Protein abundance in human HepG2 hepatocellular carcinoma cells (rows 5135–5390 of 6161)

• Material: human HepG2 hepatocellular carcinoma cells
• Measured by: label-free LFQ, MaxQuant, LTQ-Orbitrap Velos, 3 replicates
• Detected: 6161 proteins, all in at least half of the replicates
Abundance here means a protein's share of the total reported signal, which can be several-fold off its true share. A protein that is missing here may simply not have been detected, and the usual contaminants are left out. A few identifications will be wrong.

| symbol | protein name | abundance (ppm) | seen in |
| --- | --- | --- | --- |
| TRAPPC11 | Trafficking protein particle complex subunit 11 | 4.9 | 3/3 |
| RP9 | Retinitis pigmentosa 9 protein | 4.9 | 3/3 |
| MED28 | Mediator of RNA polymerase II transcription subunit 28 | 4.9 | 3/3 |
| CYP24A1 | 1,25-dihydroxyvitamin D(3) 24-hydroxylase, mitochondrial | 4.9 | 3/3 |
| SELENOF | Selenoprotein F | 4.9 | 2/3 |
| SLC25A36 | Solute carrier family 25 member 36 | 4.9 | 3/3 |
| SH3BP5L | SH3 domain-binding protein 5-like | 4.9 | 2/3 |
| PTPN12 | Tyrosine-protein phosphatase non-receptor type 12 | 4.9 | 3/3 |
| C2orf49 | Ashwin | 4.9 | 3/3 |
| PLCB3 | 1-phosphatidylinositol 4,5-bisphosphate phosphodiesterase beta-3 | 4.9 | 3/3 |
| AKAP5 | A-kinase anchor protein 5 | 4.9 | 2/3 |
| TSPAN4 | Tetraspanin-4 | 4.9 | 2/3 |
| TOE1 | Target of EGR1 protein 1 | 4.9 | 3/3 |
| KAT6A | Histone acetyltransferase KAT6A | 4.9 | 3/3 |
| L3HYPDH | Trans-3-hydroxy-L-proline dehydratase | 4.9 | 3/3 |
| ZMYM1 | Zinc finger MYM-type protein 1 | 4.8 | 3/3 |
| PGK2 | Phosphoglycerate kinase 2 | 4.8 | 3/3 |
| UQCC4 | Ubiquinol-cytochrome c reductase complex assembly factor 4 | 4.8 | 2/3 |
| EHMT2 | Histone-lysine N-methyltransferase EHMT2 | 4.8 | 3/3 |
| SERGEF | Secretion-regulating guanine nucleotide exchange factor | 4.8 | 3/3 |
| NTHL1 | Endonuclease III-like protein 1 | 4.8 | 3/3 |
| SOWAHC | Ankyrin repeat domain-containing protein SOWAHC | 4.8 | 3/3 |
| HAUS7 | HAUS augmin-like complex subunit 7 | 4.8 | 3/3 |
| PROCR | Endothelial protein C receptor | 4.8 | 2/3 |
| MINDY3 | Ubiquitin carboxyl-terminal hydrolase MINDY-3 | 4.8 | 3/3 |
| TMEM161A | Transmembrane protein 161A | 4.8 | 3/3 |
| PMS2 | Mismatch repair endonuclease PMS2 | 4.8 | 3/3 |
| FAM241A | Uncharacterized protein FAM241A | 4.8 | 3/3 |
| PPM1L | Protein phosphatase 1L | 4.8 | 2/3 |
| EDRF1 | Erythroid differentiation-related factor 1 | 4.8 | 3/3 |
| FAM118A | Protein FAM118A | 4.8 | 2/3 |
| MRPL30 | Large ribosomal subunit protein uL30m | 4.8 | 2/3 |
| RECQL5 | ATP-dependent DNA helicase Q5 | 4.8 | 3/3 |
| NPM2 | Nucleoplasmin-2 | 4.8 | 3/3 |
| MEST | Mesoderm-specific transcript homolog protein | 4.8 | 2/3 |
| TANC1 | Protein TANC1 | 4.8 | 3/3 |
| RPUSD2 | Pseudouridylate synthase RPUSD2 | 4.8 | 2/3 |
| FRAS1 | Extracellular matrix organizing protein FRAS1 | 4.7 | 2/3 |
| CEP41 | Centrosomal protein of 41 kDa | 4.7 | 3/3 |
| DPP7 | Dipeptidyl peptidase 2 | 4.7 | 3/3 |
| VASN | Vasorin | 4.7 | 2/3 |
| AKAP7 | A-kinase anchor protein 7 isoform gamma | 4.7 | 2/3 |
| FCF1 | rRNA-processing protein FCF1 homolog | 4.7 | 2/3 |
| ZMYM4 | Zinc finger MYM-type protein 4 | 4.7 | 3/3 |
| WNK2 | Serine/threonine-protein kinase WNK2 | 4.7 | 3/3 |
| EFR3A | Protein EFR3 homolog A | 4.7 | 3/3 |
| NEPRO | Nucleolus and neural progenitor protein | 4.7 | 3/3 |
| CASTOR2 | Cytosolic arginine sensor for mTORC1 subunit 2 | 4.7 | 3/3 |
| SULT2B1 | Sulfotransferase 2B1 | 4.7 | 3/3 |
| OMA1 | Metalloendopeptidase OMA1, mitochondrial | 4.7 | 3/3 |
| TWNK | Twinkle mtDNA helicase | 4.7 | 3/3 |
| CBX4 | E3 SUMO-protein ligase CBX4 | 4.7 | 3/3 |
| TAOK2 | Serine/threonine-protein kinase TAO2 | 4.7 | 3/3 |
| BAD | Bcl2-associated agonist of cell death | 4.7 | 3/3 |
| BRIP1 | Fanconi anemia group J protein | 4.7 | 3/3 |
| INCENP | Inner centromere protein | 4.7 | 3/3 |
| RABGAP1L | Rab GTPase-activating protein 1-like | 4.6 | 3/3 |
| TBC1D8B | TBC1 domain family member 8B | 4.6 | 3/3 |
| GALNT6 | Polypeptide N-acetylgalactosaminyltransferase 6 | 4.6 | 3/3 |
| CLP1 | Polyribonucleotide 5'-hydroxyl-kinase Clp1 | 4.6 | 3/3 |
| OTUD7B | OTU domain-containing protein 7B | 4.6 | 3/3 |
| B3GALT6 | Beta-1,3-galactosyltransferase 6 | 4.6 | 3/3 |
| KCTD15 | BTB/POZ domain-containing protein KCTD15 | 4.6 | 3/3 |
| TP53BP2 | Apoptosis-stimulating of p53 protein 2 | 4.6 | 2/3 |
| KDM3A | Lysine-specific demethylase 3A | 4.6 | 3/3 |
| EML3 | Echinoderm microtubule-associated protein-like 3 | 4.6 | 2/3 |
| MIDEAS | Mitotic deacetylase-associated SANT domain protein | 4.6 | 2/3 |
| SLC35E1 | Solute carrier family 35 member E1 | 4.6 | 3/3 |
| FRA10AC1 | Protein FRA10AC1 | 4.6 | 3/3 |
| ZFYVE1 | Zinc finger FYVE domain-containing protein 1 | 4.6 | 3/3 |
| ENTPD6 | Ectonucleoside triphosphate diphosphohydrolase 6 | 4.6 | 2/3 |
| NPRL3 | GATOR1 complex protein NPRL3 | 4.6 | 3/3 |
| SMURF2 | E3 ubiquitin-protein ligase SMURF2 | 4.6 | 3/3 |
| MAP3K2 | Mitogen-activated protein kinase kinase kinase 2 | 4.6 | 3/3 |
| PDP1 | [Pyruvate dehydrogenase [acetyl-transferring]]-phosphatase 1, mitochondrial | 4.6 | 3/3 |
| SORBS3 | Vinexin | 4.6 | 3/3 |
| PPP4R3B | Serine/threonine-protein phosphatase 4 regulatory subunit 3B | 4.6 | 3/3 |
| TMEM63A | Mechanosensitive cation channel TMEM63A | 4.5 | 2/3 |
| DTX3L | E3 ubiquitin-protein ligase DTX3L | 4.5 | 3/3 |
| B4GALT4 | Beta-1,4-galactosyltransferase 4 | 4.5 | 3/3 |
| NFYC | Nuclear transcription factor Y subunit gamma | 4.5 | 3/3 |
| SMPDL3B | Acid sphingomyelinase-like phosphodiesterase 3b | 4.5 | 3/3 |
| TTC14 | Tetratricopeptide repeat protein 14 | 4.5 | 3/3 |
| CHST13 | Carbohydrate sulfotransferase 13 | 4.5 | 2/3 |
| ATG2B | Autophagy-related protein 2 homolog B | 4.5 | 3/3 |
| B4DDJ2 | cDNA FLJ59459, highly similar to WW domain-binding protein 2 | 4.5 | 2/3 |
| TRIR | Telomerase RNA component interacting RNase | 4.5 | 3/3 |
| ASF1B | Histone chaperone ASF1B | 4.5 | 3/3 |
| AKAP13 | A-kinase anchor protein 13 | 4.5 | 3/3 |
| DUS2 | tRNA-dihydrouridine(20) synthase [NAD(P)+]-like | 4.4 | 3/3 |
| PPP1CC | Serine/threonine-protein phosphatase PP1-gamma catalytic subunit | 4.4 | 2/3 |
| SELENOM | Selenoprotein M | 4.4 | 2/3 |
| PDK2 | [Pyruvate dehydrogenase (acetyl-transferring)] kinase isozyme 2, mitochondrial | 4.4 | 3/3 |
| SLC25A32 | Solute carrier family 25 member 32 | 4.4 | 3/3 |
| SLMAP | Sarcolemmal membrane-associated protein | 4.4 | 3/3 |
| VPS13D | Intermembrane lipid transfer protein VPS13D | 4.4 | 3/3 |
| RGS10 | Regulator of G-protein signaling 10 | 4.4 | 3/3 |
| PDK1 | [Pyruvate dehydrogenase (acetyl-transferring)] kinase isozyme 1, mitochondrial | 4.4 | 3/3 |
| APOBEC3F | DNA dC->dU-editing enzyme APOBEC-3F | 4.4 | 3/3 |
| DMXL1 | DmX-like protein 1 | 4.4 | 3/3 |
| POLD2 | DNA polymerase delta subunit 2 | 4.4 | 3/3 |
| TMEM160 | Transmembrane protein 160 | 4.4 | 3/3 |
| LRRC41 | Leucine-rich repeat-containing protein 41 | 4.4 | 3/3 |
| HSD17B8 | (3R)-3-hydroxyacyl-CoA dehydrogenase | 4.4 | 3/3 |
| TMED3 | Transmembrane emp24 domain-containing protein 3 | 4.4 | 3/3 |
| SERPINB8 | Serpin B8 | 4.4 | 3/3 |
| TTF1 | Transcription termination factor 1 | 4.4 | 2/3 |
| VPS37B | Vacuolar protein sorting-associated protein 37B | 4.4 | 3/3 |
| VPS41 | Vacuolar protein sorting-associated protein 41 homolog | 4.4 | 3/3 |
| OGDHL | 2-oxoglutarate dehydrogenase-like, mitochondrial | 4.4 | 3/3 |
| LRATD2 | Protein LRATD2 | 4.4 | 2/3 |
| DLG3 | Disks large homolog 3 | 4.4 | 3/3 |
| DUS1L | tRNA-dihydrouridine(16/17) synthase [NAD(P)(+)]-like | 4.4 | 3/3 |
| PRKAA2 | 5'-AMP-activated protein kinase catalytic subunit alpha-2 | 4.4 | 3/3 |
| TMEM222 | Transmembrane protein 222 | 4.4 | 2/3 |
| TBPL1 | TATA box-binding protein-like 1 | 4.4 | 3/3 |
| WASHC3 | WASH complex subunit 3 | 4.3 | 2/3 |
| ELP4 | Elongator complex protein 4 | 4.3 | 3/3 |
| TMBIM6 | Bax inhibitor 1 | 4.3 | 2/3 |
| RAD17 | Cell cycle checkpoint protein RAD17 | 4.3 | 3/3 |
| BRD9 | Bromodomain-containing protein 9 | 4.3 | 3/3 |
| ME3 | NADP-dependent malic enzyme, mitochondrial | 4.3 | 2/3 |
| NCS1 | Neuronal calcium sensor 1 | 4.3 | 3/3 |
| CRYZL1 | Quinone oxidoreductase-like protein 1 | 4.3 | 3/3 |
| PTBP2 | Polypyrimidine tract-binding protein 2 | 4.3 | 2/3 |
| VEZT | Vezatin | 4.3 | 2/3 |
| OSBPL1A | Oxysterol-binding protein-related protein 1 | 4.3 | 2/3 |
| PPP1R9B | Neurabin-2 | 4.3 | 3/3 |
| TRAF7 | E3 ubiquitin-protein ligase TRAF7 | 4.2 | 3/3 |
| PI4K2B | Phosphatidylinositol 4-kinase type 2-beta | 4.2 | 2/3 |
| COQ7 | NADPH-dependent 3-demethoxyubiquinone 3-hydroxylase, mitochondrial | 4.2 | 2/3 |
| UBE2S | Ubiquitin-conjugating enzyme E2 S | 4.2 | 3/3 |
| COL5A1 | Collagen alpha-1(V) chain | 4.2 | 2/3 |
| TARBP2 | RISC-loading complex subunit TARBP2 | 4.2 | 3/3 |
| SMAD1 | Mothers against decapentaplegic homolog 1 | 4.2 | 3/3 |
| MTG1 | Mitochondrial ribosome-associated GTPase 1 | 4.2 | 3/3 |
| BNIP2 | BCL2/adenovirus E1B 19 kDa protein-interacting protein 2 | 4.2 | 3/3 |
| BCAR1 | Breast cancer anti-estrogen resistance protein 1 | 4.2 | 3/3 |
| ARHGAP21 | Rho GTPase-activating protein 21 | 4.2 | 3/3 |
| HYCC1 | Hyccin | 4.2 | 2/3 |
| CD2BP2 | CD2 antigen cytoplasmic tail-binding protein 2 | 4.2 | 2/3 |
| CINP | Cyclin-dependent kinase 2-interacting protein | 4.2 | 3/3 |
| MTMR10 | Myotubularin-related protein 10 | 4.2 | 2/3 |
| FOXP1 | Forkhead box protein P1 | 4.2 | 3/3 |
| ITPKC | Inositol-trisphosphate 3-kinase C | 4.2 | 3/3 |
| ARFGAP2 | ADP-ribosylation factor GTPase-activating protein 2 | 4.2 | 3/3 |
| RB1CC1 | RB1-inducible coiled-coil protein 1 | 4.2 | 3/3 |
| RILP | Rab-interacting lysosomal protein | 4.2 | 2/3 |
| KDM5A | Lysine-specific demethylase 5A | 4.2 | 2/3 |
| ARHGEF17 | Rho guanine nucleotide exchange factor 17 | 4.2 | 3/3 |
| NAV1 | Neuron navigator 1 | 4.2 | 2/3 |
| ACOX2 | Peroxisomal acyl-coenzyme A oxidase 2 | 4.2 | 2/3 |
| TLK2 | Serine/threonine-protein kinase tousled-like 2 | 4.2 | 2/3 |
| SLC38A10 | Solute carrier family 38 member 10 | 4.1 | 3/3 |
| ING1 | Inhibitor of growth protein 1 | 4.1 | 2/3 |
| DNAL1 | Dynein axonemal light chain 1 | 4.1 | 2/3 |
| CHI3L2 | Chitinase-3-like protein 2 | 4.1 | 2/3 |
| DHX34 | Probable ATP-dependent RNA helicase DHX34 | 4.1 | 3/3 |
| EGLN1 | Egl nine homolog 1 | 4.1 | 3/3 |
| LXN | Latexin | 4.1 | 2/3 |
| SIRT1 | NAD-dependent protein deacetylase sirtuin-1 | 4.1 | 3/3 |
| RBPJ | Recombining binding protein suppressor of hairless | 4.1 | 3/3 |
| KIAA0415 | KIAA0415 gene product | 4.1 | 3/3 |
| COL12A1 | Collagen alpha-1(XII) chain | 4.1 | 3/3 |
| C3orf38 | Uncharacterized protein C3orf38 | 4.1 | 2/3 |
| USP1 | Ubiquitin carboxyl-terminal hydrolase 1 | 4.1 | 2/3 |
| BCL10 | B-cell lymphoma/leukemia 10 | 4.1 | 3/3 |
| IGSF3 | Immunoglobulin superfamily member 3 | 4.1 | 2/3 |
| MAU2 | MAU2 chromatid cohesion factor homolog | 4.1 | 3/3 |
| RAI1 | Retinoic acid-induced protein 1 | 4.1 | 3/3 |
| RBMXL1 | RNA binding motif protein, X-linked-like-1 | 4.1 | 2/3 |
| SPART | Spartin | 4.1 | 3/3 |
| METTL14 | N(6)-adenosine-methyltransferase non-catalytic subunit METTL14 | 4 | 3/3 |
| HYDIN | Hydrocephalus-inducing protein homolog | 4 | 2/3 |
| MZB1 | Marginal zone B- and B1-cell-specific protein | 4 | 2/3 |
| WWOX | WW domain-containing oxidoreductase | 4 | 2/3 |
| HOMER3 | Homer protein homolog 3 | 4 | 2/3 |
| TSPO | Translocator protein | 4 | 3/3 |
| ZBTB7A | Zinc finger and BTB domain-containing protein 7A | 4 | 3/3 |
| ZBED1 | E3 SUMO-protein ligase ZBED1 | 4 | 3/3 |
| CHMP2A | Charged multivesicular body protein 2a | 4 | 3/3 |
| TONSL | Tonsoku-like protein | 4 | 2/3 |
| MRPL32 | Large ribosomal subunit protein bL32m | 4 | 2/3 |
| PSMB9 | Proteasome subunit beta type-9 | 4 | 3/3 |
| VPS37C | Vacuolar protein sorting-associated protein 37C | 4 | 2/3 |
| TMC4 | Voltage-gated chloride channel TMC4 | 4 | 2/3 |
| ATP11B | Phospholipid-transporting ATPase IF | 4 | 3/3 |
| RP5-1042K10.7-008 | Trinucleotide repeat containing 6B | 4 | 3/3 |
| SLC44A2 | Choline transporter-like protein 2 | 4 | 3/3 |
| CBR3 | Carbonyl reductase [NADPH] 3 | 4 | 2/3 |
| MRRF | Ribosome-recycling factor, mitochondrial | 4 | 3/3 |
| NUDT1 | Oxidized purine nucleoside triphosphate hydrolase | 4 | 2/3 |
| SPAG7 | Sperm-associated antigen 7 | 4 | 3/3 |
| TRMT2A | tRNA (uracil-5-)-methyltransferase homolog A | 4 | 3/3 |
| GSTCD | Glutathione S-transferase C-terminal domain-containing protein | 4 | 2/3 |
| KYAT1 | Kynurenine--oxoglutarate transaminase 1 | 4 | 3/3 |
| SDHAF2 | Succinate dehydrogenase assembly factor 2, mitochondrial | 4 | 3/3 |
| LRCH1 | Leucine-rich repeat and calponin homology domain-containing protein 1 | 4 | 3/3 |
| SNF8 | Vacuolar-sorting protein SNF8 | 4 | 3/3 |
| MRPL33 | Large ribosomal subunit protein bL33m | 4 | 3/3 |
| HABP4 | Intracellular hyaluronan-binding protein 4 | 3.9 | 3/3 |
| SMPD1 | Sphingomyelin phosphodiesterase | 3.9 | 3/3 |
| P3H3 | Prolyl 3-hydroxylase 3 | 3.9 | 3/3 |
| METTL9 | Protein-L-histidine N-pros-methyltransferase | 3.9 | 2/3 |
| MANEA | Glycoprotein endo-alpha-1,2-mannosidase | 3.9 | 3/3 |
| RASA3 | Ras GTPase-activating protein 3 | 3.9 | 2/3 |
| SMYD3 | Histone-lysine N-methyltransferase SMYD3 | 3.9 | 3/3 |
| PPIC | Peptidyl-prolyl cis-trans isomerase C | 3.9 | 3/3 |
| SETDB1 | Histone-lysine N-methyltransferase SETDB1 | 3.9 | 3/3 |
| RHBDF2 | Inactive rhomboid protein 2 | 3.9 | 3/3 |
| DNM1 | Dynamin-1 | 3.9 | 3/3 |
| CRYBG3 | Very large A-kinase anchor protein | 3.9 | 2/3 |
| ATXN3 | Ataxin-3 | 3.9 | 3/3 |
| PPFIBP2 | Liprin-beta-2 | 3.9 | 3/3 |
| C9JDZ1 |  | 3.9 | 3/3 |
| AP4S1 | AP-4 complex subunit sigma-1 | 3.9 | 2/3 |
| SDC4 | Syndecan-4 | 3.9 | 3/3 |
| HMG20B | SWI/SNF-related matrix-associated actin-dependent regulator of chromatin subfamily E member 1-related | 3.9 | 3/3 |
| ZHX1 | Zinc fingers and homeoboxes protein 1 | 3.9 | 3/3 |
| TMEM41B | Transmembrane protein 41B | 3.9 | 2/3 |
| CSGALNACT2 | Chondroitin sulfate N-acetylgalactosaminyltransferase 2 | 3.9 | 3/3 |
| ARFGEF3 | Brefeldin A-inhibited guanine nucleotide-exchange protein 3 | 3.9 | 3/3 |
| RNF7 | RING-box protein 2 | 3.9 | 2/3 |
| LSM3 | U6 snRNA-associated Sm-like protein LSm3 | 3.9 | 2/3 |
| PCNT | Pericentrin | 3.9 | 3/3 |
| AMACR | Alpha-methylacyl-CoA racemase | 3.9 | 3/3 |
| MRPS18C | Small ribosomal subunit protein bS18m | 3.9 | 3/3 |
| CELF2 | CUGBP Elav-like family member 2 | 3.9 | 2/3 |
| PNKP | Bifunctional polynucleotide phosphatase/kinase | 3.9 | 3/3 |
| DNTT | DNA nucleotidylexotransferase | 3.9 | 2/3 |
| FAM120B | Constitutive coactivator of peroxisome proliferator-activated receptor gamma | 3.8 | 3/3 |
| KLHL7 | Kelch-like protein 7 | 3.8 | 2/3 |
| PAN2 | PAN2-PAN3 deadenylation complex catalytic subunit PAN2 | 3.8 | 3/3 |
| TOP3B | DNA topoisomerase 3-beta-1 | 3.8 | 3/3 |
| SLC27A3 | Long-chain fatty acid transport protein 3 | 3.8 | 2/3 |
| FCHSD2 | F-BAR and double SH3 domains protein 2 | 3.8 | 2/3 |
| TTC28 | Tetratricopeptide repeat protein 28 | 3.8 | 2/3 |
| ZC3H13 | Zinc finger CCCH domain-containing protein 13 | 3.8 | 3/3 |
| RCCD1 | RCC1 domain-containing protein 1 | 3.8 | 3/3 |
| MEF2D | Myocyte-specific enhancer factor 2D | 3.8 | 3/3 |
| CCND1 | G1/S-specific cyclin-D1 | 3.8 | 2/3 |
| CERS4 | Ceramide synthase 4 | 3.8 | 2/3 |
| CDKN2AIPNL | CDKN2AIP N-terminal-like protein | 3.8 | 3/3 |
| SLC25A29 | Mitochondrial basic amino acids transporter | 3.8 | 2/3 |
| ANAPC10 | Anaphase-promoting complex subunit 10 | 3.8 | 3/3 |
| GCAT | 2-amino-3-ketobutyrate coenzyme A ligase, mitochondrial | 3.8 | 3/3 |
| CP | Ceruloplasmin | 3.8 | 2/3 |
| HDAC4 | Histone deacetylase 4 | 3.8 | 3/3 |
| TTI2 | TELO2-interacting protein 2 | 3.8 | 3/3 |
| DSCC1 | Sister chromatid cohesion protein DCC1 | 3.8 | 2/3 |
| PLXND1 | Plexin-D1 | 3.8 | 2/3 |
| TNIP1 | TNFAIP3-interacting protein 1 | 3.8 | 2/3 |
| INTS15 | Integrator complex subunit 15 | 3.8 | 3/3 |
| MGMT | Methylated-DNA--protein-cysteine methyltransferase | 3.8 | 3/3 |
| MDP1 | Magnesium-dependent phosphatase 1 | 3.8 | 2/3 |
| PLP2 | Proteolipid protein 2 | 3.8 | 2/3 |